Title: Major royal jelly protein 7 (Mrjp7), Apis mellifera

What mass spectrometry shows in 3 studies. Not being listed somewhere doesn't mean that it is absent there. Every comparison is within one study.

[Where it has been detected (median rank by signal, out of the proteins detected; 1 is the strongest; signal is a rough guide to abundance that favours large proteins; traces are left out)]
• venom  rank 80 of 450 (1 study)
• antenna  rank 150 of 380 (1 study)
• whole body  rank 660 of 1700 (1 study)